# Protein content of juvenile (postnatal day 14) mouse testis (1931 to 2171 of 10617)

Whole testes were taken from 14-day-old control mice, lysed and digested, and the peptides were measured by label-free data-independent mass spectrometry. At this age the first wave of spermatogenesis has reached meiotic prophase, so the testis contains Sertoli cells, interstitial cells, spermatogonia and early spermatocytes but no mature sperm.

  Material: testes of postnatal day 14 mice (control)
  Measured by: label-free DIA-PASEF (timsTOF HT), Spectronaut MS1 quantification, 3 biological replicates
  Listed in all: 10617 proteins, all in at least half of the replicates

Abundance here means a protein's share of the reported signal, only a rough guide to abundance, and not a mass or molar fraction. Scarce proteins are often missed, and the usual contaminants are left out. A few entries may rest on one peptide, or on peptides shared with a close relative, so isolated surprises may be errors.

  Fanci, Fanconi anemia group I protein homolog [Q8K368] | 100 ppm
  Lpp, Lipoma-preferred partner homolog [Q8BFW7] | 100 ppm
  Plg, Plasminogen [P20918] | 100 ppm
  Ankrd31, Ankyrin repeat domain-containing protein 31 [A0A140LI88] | 100 ppm
  Agt, Angiotensinogen [A0A5F8MPW1] | 100 ppm
  Imp3, U3 small nucleolar ribonucleoprotein protein IMP3 [Q921Y2] | 100 ppm
  Srp72, Signal recognition particle subunit SRP72 [F8VQC1] | 100 ppm
  Hrg, Histidine-rich glycoprotein [Q9ESB3] | 100 ppm
  Tars1, Threonine--tRNA ligase 1, cytoplasmic [Q9D0R2] | 100 ppm
  Mat2b, Methionine adenosyltransferase 2 subunit beta [Q99LB6] | 100 ppm
  Anxa7, Annexin A7 [Q07076] | 100 ppm
  Vps29, Vacuolar protein sorting-associated protein 29 [Q9QZ88] | 100 ppm
  Gtf2i, General transcription factor II-I [Q3UHU8] | 100 ppm
  Capn2, Calpain-2 catalytic subunit [O08529] | 100 ppm
  Xrcc5, X-ray repair cross-complementing protein 5 [P27641] | 100 ppm
  Sdf2, Stromal cell-derived factor 2 [Q9DCT5] | 100 ppm
  Stam, Signal transducing adapter molecule 1 [P70297] | 100 ppm
  Thrap3, Thyroid hormone receptor-associated protein 3 [Q569Z6] | 100 ppm
  Q8K039, Uncharacterized protein KIAA1143 homolog | 100 ppm
  Gfpt1, Glutamine--fructose-6-phosphate aminotransferase [isomerizing] 1 [P47856] | 100 ppm
  Mapk10, Mitogen-activated protein kinase 10 [Q61831] | 100 ppm
  Adam32, Disintegrin and metalloproteinase domain-containing protein 32 [Q8K410] | 100 ppm, found in 2 of 3
  Ccar1, Cell division cycle and apoptosis regulator protein 1 [Q8CH18] | 100 ppm
  Gnaq, Guanine nucleotide-binding protein G(q) subunit alpha [P21279] | 100 ppm
  Adissp, Adipose-secreted signaling protein [Q9D1K7] | 100 ppm
  Celf2, CUGBP Elav-like family member 2 [Q9Z0H4] | 100 ppm
  Paxbp1, PAX3- and PAX7-binding protein 1 [P58501] | 100 ppm
  Ace, Angiotensin-converting enzyme [P09470] | 100 ppm
  Smarca5, SWI/SNF-related matrix-associated actin-dependent regulator of chromatin subfamily A member 5 [Q91ZW3] | 100 ppm
  Pfkl, ATP-dependent 6-phosphofructokinase, liver type [P12382] | 100 ppm
  Daam2, Disheveled-associated activator of morphogenesis 2 [Q80U19] | 100 ppm
  Pak1, non-specific serine/threonine protein kinase [G5E884] | 100 ppm
  Cnp, 2',3'-cyclic-nucleotide 3'-phosphodiesterase [P16330] | 100 ppm
  Atp5if1, ATPase inhibitor, mitochondrial [O35143] | 100 ppm
  Khdrbs1, KH domain-containing, RNA-binding, signal transduction-associated protein 1 [Q60749] | 100 ppm
  Lman1, Protein ERGIC-53 [Q9D0F3] | 100 ppm
  Man2b2, Epididymis-specific alpha-mannosidase [O54782] | 100 ppm
  Recql, ATP-dependent DNA helicase Q1 [Q9Z129] | 100 ppm
  Sf3b6, Splicing factor 3B subunit 6 [P59708] | 100 ppm
  Llgl1, Lethal(2) giant larvae protein homolog 1 [Q80Y17] | 100 ppm
  Zfp638, Zinc finger protein 638 [A0A0N4SV80] | 100 ppm
  Trmt6, tRNA (adenine(58)-N(1))-methyltransferase non-catalytic subunit TRM6 [Q8CE96] | 100 ppm
  Tcerg1, Transcription elongation regulator 1 [Q8CGF7] | 100 ppm
  Cnpy3, Protein canopy homolog 3 [Q9DAU1] | 100 ppm
  Snx12, Sorting nexin-12 [Q3V2H3] | 100 ppm
  Ankrd46, Ankyrin repeat domain-containing protein 46 [Q8BTZ5] | 100 ppm
  Tcp11, T-complex protein 11 [Q01755] | 100 ppm
  Nudcd1, NudC domain-containing protein 1 [Q6PIP5] | 100 ppm
  Dcun1d1, DCN1-like protein 1 [Q9QZ73] | 100 ppm
  Eif2a, Eukaryotic translation initiation factor 2A [Q8BJW6] | 100 ppm
  Clgn, Calmegin [P52194] | 100 ppm
  Gss, Glutathione synthetase [P51855] | 100 ppm
  Kif21b, Kinesin-like protein KIF21B [Q9QXL1] | 100 ppm
  Gm27029, Predicted gene, 27029 [A2A4P4] | 100 ppm
  Rcn1, Reticulocalbin-1 [Q05186] | 100 ppm
  Fbxl19, F-box/LRR-repeat protein 19 [Q6PB97] | 100 ppm
  Mars1, Methionine--tRNA ligase, cytoplasmic [Q68FL6] | 100 ppm
  Tmem30a, Cell cycle control protein 50A [Q8VEK0] | 100 ppm
  Rab5a, Ras-related protein Rab-5A [Q9CQD1] | 100 ppm
  Trio, Triple functional domain protein [Q0KL02] | 100 ppm
  Smndc1, Survival of motor neuron-related-splicing factor 30 [Q8BGT7] | 100 ppm
  Dhx36, ATP-dependent DNA/RNA helicase DHX36 [Q8VHK9] | 100 ppm
  Rbmx2, RNA-binding motif protein, X-linked 2 [Q8R0F5] | 100 ppm
  Tppp3, Tubulin polymerization-promoting protein family member 3 [Q9CRB6] | 100 ppm
  Nudcd2, NudC domain-containing protein 2 [Q9CQ48] | 100 ppm
  Son, Protein SON [H9KV00] | 100 ppm
  Elp1, Elongator complex protein 1 [Q7TT37] | 100 ppm
  Trip11, Thyroid hormone receptor interactor 11 [E9Q512] | 100 ppm
  Pcyox1, Prenylcysteine oxidase 1 [Q9CQF9] | 100 ppm
  Rnaseh2c, Ribonuclease H2 subunit C [Q9CQ18] | 100 ppm
  Lsm14a, Protein LSM14 homolog A [Q8K2F8] | 100 ppm
  Rras2, Ras-related protein R-Ras2 [P62071] | 100 ppm
  Rps6ka3, Ribosomal protein S6 kinase alpha-3 [P18654] | 100 ppm
  Sh3bgrl2, SH3 domain-binding glutamic acid-rich-like protein 2 [Q8BG73] | 99 ppm
  Eif5b, Eukaryotic translation initiation factor 5B [Q05D44] | 99 ppm
  Rragd, Ras-related GTP-binding protein D [Q7TT45] | 99 ppm
  Oplah, 5-oxoprolinase [Q8K010] | 99 ppm
  Srp19, Signal recognition particle 19 kDa protein [Q9D104] | 99 ppm
  Lemd3, Inner nuclear membrane protein Man1 [Q9WU40] | 99 ppm
  D1Pas1, Putative ATP-dependent RNA helicase Pl10 [P16381] | 99 ppm
  Gtf2f2, General transcription factor IIF subunit 2 [Q8R0A0] | 99 ppm
  Umps, Uridine 5'-monophosphate synthase [P13439] | 99 ppm
  Gemin2, Gem-associated protein 2 [Q9CQQ4] | 99 ppm
  Ube2g1, Ubiquitin-conjugating enzyme E2 G1 [P62254] | 99 ppm
  Zng1, Zinc-regulated GTPase metalloprotein activator 1 [Q8VEH6] | 99 ppm
  Zmym2, Zinc finger MYM-type protein 2 [Q9CU65] | 99 ppm
  Zbtb8os, Protein archease [Q505B7] | 99 ppm
  Ylpm1, YLP motif-containing protein 1 [D3YWX2] | 99 ppm
  Txlna, Alpha-taxilin [Q6PAM1] | 99 ppm
  Tmsb15b2, Thymosin beta [A2AF31] | 99 ppm
  Hormad1, HORMA domain-containing protein 1 [Q9D5T7] | 99 ppm
  Zmym4, Zinc finger MYM-type protein 4 [A2A791] | 99 ppm
  P03987, Ig gamma-3 chain C region | 98 ppm
  Prpsap1, Phosphoribosyl pyrophosphate synthase-associated protein 1 [Q9D0M1] | 98 ppm
  Ssr4, Translocon-associated protein subunit delta [Q62186] | 98 ppm
  Sh3glb1, Endophilin-B1 [Q9JK48] | 98 ppm
  Fermt3, Fermitin family homolog 3 [Q8K1B8] | 98 ppm
  Champ1, Chromosome alignment-maintaining phosphoprotein 1 [Q8K327] | 98 ppm
  Hltf, Helicase-like transcription factor [Q6PCN7] | 98 ppm
  Aftph, Aftiphilin [Q80WT5] | 98 ppm
  Sirt2, NAD-dependent protein deacetylase sirtuin-2 [Q8VDQ8] | 98 ppm
  Arl3, ADP-ribosylation factor-like protein 3 [Q9WUL7] | 98 ppm
  Sh3gl1, Endophilin-A2 [Q62419] | 98 ppm
  Lrba, Lipopolysaccharide-responsive and beige-like anchor protein [E9Q3Y4] | 98 ppm
  Cul2, Cullin-2 [Q9D4H8] | 98 ppm
  Osbpl10, Oxysterol-binding protein-related protein 10 [S4R1M9] | 98 ppm
  Ddx46, Probable ATP-dependent RNA helicase DDX46 [Q569Z5] | 98 ppm
  Gcat, 2-amino-3-ketobutyrate coenzyme A ligase, mitochondrial [O88986] | 98 ppm
  Hk1, Hexokinase-1 [P17710] | 98 ppm
  Akt1, RAC-alpha serine/threonine-protein kinase [P31750] | 98 ppm
  Mfap4, Microfibril-associated glycoprotein 4 [Q9D1H9] | 98 ppm
  Actr10, Actin-related protein 10 [Q9QZB7] | 98 ppm
  Galk2, N-acetylgalactosamine kinase [Q68FH4] | 98 ppm
  Syce2, Synaptonemal complex central element protein 2 [Q505B8] | 98 ppm
  Mbnl1, Muscleblind-like protein 1 [A0A0A6YVV8] | 97 ppm
  Dmxl1, DmX-like protein 1 [Q6PNC0] | 97 ppm
  Rnpep, Aminopeptidase B [Q8VCT3] | 97 ppm
  Gatad2b, Transcriptional repressor p66-beta [Q8VHR5] | 97 ppm
  Lsm5, U6 snRNA-associated Sm-like protein LSm5 [P62322] | 97 ppm
  Rae1, mRNA export factor [Q8C570] | 97 ppm
  Cpt1a, Carnitine O-palmitoyltransferase 1, liver isoform [P97742] | 97 ppm
  Rbbp9, Serine hydrolase RBBP9 [O88851] | 97 ppm
  Lamc3, Laminin subunit gamma-3 [Q9R0B6] | 97 ppm
  Mrpl44, Large ribosomal subunit protein mL44 [Q9CY73] | 97 ppm
  Sri, Sorcin [Q6P069] | 97 ppm
  Ctsa, Lysosomal protective protein [P16675] | 97 ppm
  Cfdp1, Craniofacial development protein 1 [O88271] | 97 ppm
  Guk1, Guanylate kinase [Q64520] | 97 ppm
  Nfatc2, Nuclear factor of activated T-cells, cytoplasmic 2 [Q60591] | 97 ppm
  Dag1, Dystroglycan 1 [Q62165] | 97 ppm
  Psap, Prosaposin [Q61207] | 97 ppm
  Dync1li2, Cytoplasmic dynein 1 light intermediate chain 2 [Q6PDL0] | 97 ppm
  Rnf181, E3 ubiquitin-protein ligase RNF181 [Q9CY62] | 97 ppm
  Luc7l2, Putative RNA-binding protein Luc7-like 2 [Q7TNC4] | 97 ppm
  Agfg2, Arf-GAP domain and FG repeat-containing protein 2 [Q80WC7] | 97 ppm
  Ighg1, Ig gamma-1 chain C region secreted form [P01868] | 97 ppm
  Cers5, Ceramide synthase 5 [Q9D6K9] | 96 ppm
  Cep55, Centrosomal protein of 55 kDa [Q8BT07] | 96 ppm
  Ssna1, Microtubule nucleation factor SSNA1 [Q9JJ94] | 96 ppm
  Rab11fip5, Rab11 family-interacting protein 5 [A0A0N4SW73] | 96 ppm
  Dyrk1a, dual-specificity kinase [F6U6X3] | 96 ppm
  Nfu1, NFU1 iron-sulfur cluster scaffold homolog, mitochondrial [Q9QZ23] | 96 ppm
  Dbt, Lipoamide acyltransferase component of branched-chain alpha-keto acid dehydrogenase complex, mitochondrial [P53395] | 96 ppm
  Ccdc25, Coiled-coil domain-containing protein 25 [Q78PG9] | 96 ppm
  Cdk5rap3, CDK5 regulatory subunit-associated protein 3 [Q99LM2] | 96 ppm
  Gm21992, Predicted gene 21992 [F7BGR7] | 96 ppm
  Smap1, Stromal membrane-associated protein 1 [Q91VZ6] | 96 ppm
  Cfi, Complement factor I [Q61129] | 96 ppm
  Ppp1r12a, Protein phosphatase 1 regulatory subunit 12A [Q9DBR7] | 96 ppm
  Crocc, Rootletin [Q8CJ40] | 96 ppm
  H2-D1, H-2 class I histocompatibility antigen, D-D alpha chain [P01900] | 96 ppm
  Serping1, Plasma protease C1 inhibitor [P97290] | 96 ppm
  Sema7a, Semaphorin-7A [Q9QUR8] | 96 ppm
  Mri1, Methylthioribose-1-phosphate isomerase [Q9CQT1] | 96 ppm
  Exoc1, Exocyst complex component 1 [Q8R3S6] | 96 ppm
  Sptbn2, Spectrin beta chain [Q68FG2] | 96 ppm
  8030474K03Rik, RIKEN cDNA 8030474K03 gene [E9Q4Y8] | 96 ppm
  Tax1bp3, Tax1-binding protein 3 [Q9DBG9] | 96 ppm
  Taf9, Transcription initiation factor TFIID subunit 9 [Q8VI33] | 96 ppm
  Stt3a, Dolichyl-diphosphooligosaccharide--protein glycosyltransferase subunit STT3A [P46978] | 95 ppm
  Rpia, Ribose-5-phosphate isomerase [P47968] | 95 ppm
  Arl6ip1, ADP-ribosylation factor-like protein 6-interacting protein 1 [Q9JKW0] | 95 ppm
  Pals2, Protein PALS2 [Q9JLB0] | 95 ppm
  Sf3a2, Splicing factor 3A subunit 2 [G3UVU2] | 95 ppm
  Lamtor3, Ragulator complex protein LAMTOR3 [O88653] | 95 ppm
  Fbxo21, F-box only protein 21 [Q8VDH1] | 95 ppm
  Snrpb2, U2 small nuclear ribonucleoprotein B'' [Q9CQI7] | 95 ppm
  Taf5, Transcription initiation factor TFIID subunit 5 [F8VPY2] | 95 ppm
  Osbpl9, Oxysterol-binding protein-related protein 9 [A2A8Z1] | 95 ppm
  Prrc1, Protein PRRC1 [Q3UPH1] | 95 ppm
  Mia2, Melanoma inhibitory activity protein 2 [H3BKH2] | 95 ppm
  Nufip2, FMR1-interacting protein NUFIP2 [Q5F2E7] | 95 ppm
  Ankrd17, Ankyrin repeat domain-containing protein 17 [Q99NH0] | 95 ppm
  Vnn1, Pantetheinase [Q9Z0K8] | 95 ppm
  Lima1, LIM domain and actin-binding protein 1 [Q9ERG0] | 94 ppm
  Fryl, FRY-like transcription coactivator [F8VQ05] | 94 ppm
  Wars1, Tryptophan--tRNA ligase, cytoplasmic [P32921] | 94 ppm
  Wbp11, WW domain-binding protein 11 [Q923D5] | 94 ppm
  Hmgcl, Hydroxymethylglutaryl-CoA lyase, mitochondrial [P38060] | 94 ppm
  Ppp3cc, Serine/threonine-protein phosphatase 2B catalytic subunit gamma isoform [P48455] | 94 ppm
  Efhd1, EF-hand domain-containing protein D1 [Q9D4J1] | 94 ppm
  Ufd1, Ubiquitin recognition factor in ER-associated degradation protein 1 [P70362] | 94 ppm
  Ddx27, Probable ATP-dependent RNA helicase DDX27 [Q921N6] | 94 ppm
  Cfap36, Cilia- and flagella-associated protein 36 [Q8C6E0] | 94 ppm
  Gcsh, Glycine cleavage system H protein, mitochondrial [Q91WK5] | 94 ppm
  Sec23ip, SEC23-interacting protein [G3X928] | 94 ppm
  Myl10, Myosin regulatory light chain 10 [A0A0G2JDZ4] | 94 ppm
  Nek3, Serine/threonine-protein kinase Nek3 [F8WGD4] | 93 ppm
  Man2c1, Alpha-mannosidase 2C1 [Q91W89] | 93 ppm
  Ppp4r3b, Serine/threonine-protein phosphatase 4 regulatory subunit 3B [Q922R5] | 93 ppm
  Sec23b, Protein transport protein Sec23B [Q9D662] | 93 ppm
  Ighg/Ighg2a, Ig gamma-2A chain C region, A allele [P01863] | 93 ppm
  Gpt2, Alanine aminotransferase 2 [Q8BGT5] | 93 ppm
  Pi4kb, Phosphatidylinositol 4-kinase beta [Q8BKC8] | 93 ppm
  Faf1, FAS-associated factor 1 [P54731] | 93 ppm
  Dpysl5, Dihydropyrimidinase-related protein 5 [Q9EQF6] | 93 ppm
  Ilkap, Integrin-linked kinase-associated serine/threonine phosphatase 2C [Q8R0F6] | 93 ppm
  Ric8a, Chaperone Ric-8A [Q3TIR3] | 93 ppm
  Ddx43, RNA helicase [D3Z6P9] | 93 ppm
  Snrnp40, U5 small nuclear ribonucleoprotein 40 kDa protein [Q6PE01] | 93 ppm
  Vsig1, V-set and immunoglobulin domain-containing protein 1 [A0A0B4J1E9] | 93 ppm
  Usp10, Ubiquitin carboxyl-terminal hydrolase 10 [P52479] | 93 ppm
  Mthfd1l, Monofunctional C1-tetrahydrofolate synthase, mitochondrial [Q3V3R1] | 93 ppm
  Polr2c, DNA-directed RNA polymerase II subunit RPB3 [P97760] | 93 ppm
  Poldip2, Polymerase delta-interacting protein 2 [Q91VA6] | 93 ppm
  Cggbp1, CGG triplet repeat-binding protein 1 [Q8BHG9] | 93 ppm
  Exd2, Exonuclease 3'-5' domain-containing protein 2 [Q8VEG4] | 93 ppm
  Gtf2e2, General transcription factor IIE subunit 2 [Q9D902] | 93 ppm
  Pabpc4, Polyadenylate-binding protein [Q6PHQ9] | 93 ppm
  Ube2z, Ubiquitin-conjugating enzyme E2 Z [Q3UE37] | 93 ppm
  Pdcd10, Programmed cell death protein 10 [Q8VE70] | 93 ppm
  Capg, Macrophage-capping protein [Q99LB4] | 92 ppm
  Baz1a, Bromodomain adjacent to zinc finger domain protein 1A [G3UWZ0] | 92 ppm
  Ush1c, Harmonin [Q9ES64] | 92 ppm
  Tmx3, Protein disulfide-isomerase TMX3 [Q8BXZ1] | 92 ppm
  Myoz1, Myozenin-1 [Q9JK37] | 92 ppm
  Fbln5, Fibulin-5 [Q9WVH9] | 92 ppm
  Plcd3, 1-phosphatidylinositol 4,5-bisphosphate phosphodiesterase delta-3 [Q8K2J0] | 92 ppm
  Kif3b, Kinesin-like protein KIF3B [Q61771] | 92 ppm
  Adam17, Disintegrin and metalloproteinase domain-containing protein 17 [Q9Z0F8] | 92 ppm
  Pex14, Peroxisomal membrane protein PEX14 [Q9R0A0] | 92 ppm
  Klc1, Kinesin light chain [A0A5F8MPZ2] | 92 ppm
  Gnpda2, Glucosamine-6-phosphate deaminase 2 [Q9CRC9] | 92 ppm
  Trappc3, Trafficking protein particle complex subunit 3 [O55013] | 92 ppm
  Bicd2, Protein bicaudal D homolog 2 [Q921C5] | 92 ppm
  Setd3, Actin-histidine N-methyltransferase [Q91WC0] | 92 ppm
  Ptk7, Inactive tyrosine-protein kinase 7 [Q8BKG3] | 92 ppm
  Emd, Emerin [O08579] | 92 ppm
  Pzp, Pregnancy zone protein [Q61838] | 92 ppm
  Top1mt, DNA topoisomerase I, mitochondrial [Q8R4U6] | 92 ppm
  Pcyt2, ethanolamine-phosphate cytidylyltransferase [A2ABY3] | 91 ppm
  Rsu1, Ras suppressor protein 1 [Q9D031] | 91 ppm
  Inhca, Inhibitor of carbonic anhydrase [Q9DBD0] | 91 ppm
  Psmg2, Proteasome assembly chaperone 2 [Q9EST4] | 91 ppm
  Tacc1, Transforming acidic coiled-coil-containing protein 1 [F8VQ95] | 91 ppm
  Atp6v1e1, V-type proton ATPase subunit E 1 [P50518] | 91 ppm
  Zcwpw1, Zinc finger CW-type PWWP domain protein 1 [Q6IR42] | 91 ppm
  Atp5mf, ATP synthase F(0) complex subunit f, mitochondrial [P56135] | 91 ppm
  Lig3, DNA ligase [Q3UC82] | 91 ppm
  Ndufa10, NADH dehydrogenase [ubiquinone] 1 alpha subcomplex subunit 10, mitochondrial [Q99LC3] | 91 ppm
  Smarcb1, SWI/SNF-related matrix-associated actin-dependent regulator of chromatin subfamily B member 1 [Q9Z0H3] | 91 ppm